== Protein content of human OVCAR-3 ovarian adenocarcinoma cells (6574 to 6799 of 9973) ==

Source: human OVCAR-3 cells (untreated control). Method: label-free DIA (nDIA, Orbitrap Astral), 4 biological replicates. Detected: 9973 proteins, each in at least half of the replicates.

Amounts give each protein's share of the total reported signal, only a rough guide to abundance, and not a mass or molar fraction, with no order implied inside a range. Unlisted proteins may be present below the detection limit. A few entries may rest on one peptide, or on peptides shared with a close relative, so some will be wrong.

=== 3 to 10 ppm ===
  ACOT11
  ADAM29
  AIG1
  ALG12
  ALS2
  ANKRD2
  ANKRD40
  AP4M1
  ARAP3
  ARMCX5
  ASH1L
  ATP13A2
  BAD
  BLOC1S5
  BLTP3B
  BMP2K
  BNC1
  C6orf89
  C9orf50
  C9orf72
  CACNB3
  CAMLG
  CBX2
  CC2D2A
  CCDC174
  CCM2
  CCNDBP1
  CCNT2
  CDC7
  CDCA2
  CDCA7L
  CEBPZOS
  CEND1
  CENPL
  CENPM
  CEP350
  CEP41
  CIAO3
  CLDN16
  CLK2
  CNNM3
  CNOT6L
  CNPY4
  COA1
  COX11
  COX16
  CP
  CTSH
  CYB561D2
  CYP1A1
  CYP2J2
  CYP3A4
  DCAF5
  DCDC2
  DENND4A
  DHRS2
  DOCK8
  DSTYK
  DTNB
  EFNA5
  EOGT
  ERCC8
  EXOG
  FAM124A
  FBXO4
  FCGRT
  FER
  FST
  GALNT17
  GEN1
  GLMP
  GNB4
  GPN3
  GRK6
  H2AC18
  HAUS2
  HUS1
  ICE2
  IFIH1
  IFT56
  IFT70A
  IGSF3
  INO80E
  INPP5B
  IQSEC1
  IQSEC2
  ITFG1
  ITGA4
  ITPKC
  JUNB
  KBTBD4
  KCNAB2
  KDM4A
  KDM5B
  KDM6A
  KIF18A
  KIN
  KLHL42
  KMT2C
  KRT10
  KRT73
  LHFPL2
  LNX1
  LRRN1
  MADD
  MAP1LC3A
  MBD1
  MGRN1
  MIB1
  MICOS10
  MIS18BP1
  MMAA
  MPV17L2
  MST1R
  MTMR3
  MTRES1
  NANP
  NAV2
  NBDY
  NCOA3
  NDRG4
  NEO1
  NFATC1
  NOS1AP
  NSMAF
  NUBPL
  OR6N2
  PAXIP1
  PCGF2
  PCMTD1
  PECR
  PEDS1
  PHYH
  PIAS1
  PIK3AP1
  PIK3C2B
  PKMYT1
  PLEKHA7
  PLPP6
  PNPLA4
  PNPLA7
  POMK
  PPM1H
  PPP1R12C
  PPP1R37
  PRKCE
  PRMT9
  PRPF18
  PTGIS
  PTTG1
  PXDC1
  R3HDM1
  RAB24
  RAD17
  RAD51AP1
  RAVER2
  RBBP8
  RBM45
  RELCH
  RGP1
  RHOBTB3
  RNF149
  RPP25
  SAC3D1
  SELENON
  SELENOS
  SFT2D2
  SGCD
  SIAE
  SIK3
  SKA1
  SKA3
  SLC25A40
  SLC25A52
  SLC39A3
  SMUG1
  SPPL2B
  SPRYD7
  SSH2
  STAT5B
  STK17A
  SUV39H2
  SYNJ2
  SYT1
  TAF10
  TAF1C
  TAF8
  TANGO6
  TBC1D20
  TBC1D22B
  TBC1D2B
  TCEAL8
  TCTN3
  TM7SF3
  TMCO4
  TMEM160
  TMEM185B
  TMEM222
  TMEM237
  TMEM254
  TMEM38B
  TMEM50B
  TNRC6C
  TRIT1
  TSEN2
  TUBGCP6
  TUFT1
  TYK2
  TYW1
  UBE3B
  UBR3
  UIMC1
  ULK3
  USP33
  VGLL4
  WDR47
  WNK2
  WWC2
  YAF2
  ZFHX3
  ZHX3
  ZNF384
  ZNF629
  ZNF703
  ZNF75CP
  ZNG1C/ZNG1E